Library-matched small molecules in solid-phase extracts of California Current seawater

Seawater collected at several stations in the California Current Ecosystem in summer 2019 was passed through PPL cartridges. These retain a broad range of dissolved organic matter released by the plankton and microbial community. The extracts were analysed by untargeted LC-MS/MS, and compounds were named by matching their fragment spectra to reference libraries.

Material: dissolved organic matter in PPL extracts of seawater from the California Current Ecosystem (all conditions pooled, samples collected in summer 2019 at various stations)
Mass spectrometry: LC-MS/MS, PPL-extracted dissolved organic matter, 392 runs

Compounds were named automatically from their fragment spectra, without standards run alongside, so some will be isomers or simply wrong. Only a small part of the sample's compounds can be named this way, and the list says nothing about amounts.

Dihydroactinidiolide: seen in 342 of 392 runs; Loliolide: seen in 332 of 392 runs; Coelenteramide: seen in 208 of 392 runs; Lumichrome: seen in 115 of 392 runs; Glycerophosphocholine: seen in 30 of 392 runs.

Dihydroactinidiolide and loliolide are breakdown products of carotenoids such as fucoxanthin and are common in algal-derived dissolved organic matter. Coelenteramide is left behind when coelenterazine emits light and points to bioluminescent marine organisms, and lumichrome forms when riboflavin breaks down in light. PPL extraction retains very polar molecules poorly, so the list is far from a complete inventory of dissolved compounds.